Title: CHLRE_06g278211v5 (Uncharacterized protein) in Chlamydomonas reinhardtii

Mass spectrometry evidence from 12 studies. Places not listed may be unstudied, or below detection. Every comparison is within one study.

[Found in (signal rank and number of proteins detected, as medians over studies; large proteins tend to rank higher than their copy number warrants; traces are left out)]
  cultured cells — no. 1100 of 3000 (11 studies, middle half 970 to 1200)

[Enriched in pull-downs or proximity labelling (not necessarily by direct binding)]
  uL5c-HA pull-down vs untagged control, both after 15 min at 40 °C, in anti-HA pull-downs of plastid ribosomes (uL5c-HA) from Chlamydomonas reinhardtii CC-1690 cells vs anti-HA pull-downs from Chlamydomonas reinhardtii CC-1690 cells without HA-tagged protein: 6.5-fold (n=3)
  uL5c-HA pull-down vs untagged control, both after 180 min at 40 °C, in anti-HA pull-downs of plastid ribosomes (uL5c-HA) from Chlamydomonas reinhardtii CC-1690 cells vs anti-HA pull-downs from Chlamydomonas reinhardtii CC-1690 cells without HA-tagged protein: 32-fold (n=3)